Title: SAUSA300_0198 – Sce7725 family protein in Staphylococcus aureus

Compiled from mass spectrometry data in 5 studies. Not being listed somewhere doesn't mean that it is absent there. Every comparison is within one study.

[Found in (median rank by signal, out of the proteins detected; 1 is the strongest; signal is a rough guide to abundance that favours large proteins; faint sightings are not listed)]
- cultured cells; #870 of 1500 (5 studies, 570 to 1100)

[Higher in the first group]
- cells of Staphylococcus aureus USA300 LAC grown in TSB | 6 h vs 3 h of growth | 1.7x (n=4)
- cells of Staphylococcus aureus USA300 LAC grown in TSB | 16 h vs 3 h of growth | 3.3x (n=4)
- Staphylococcus aureus JE2 (MRSA) cultures grown on agar | growth on bovine serum vs growth on BHI | 2.9x (n=5)
- Staphylococcus aureus JE2 (MRSA) cultures grown on agar | growth in milk vs growth on BHI | 3.4x (n=5)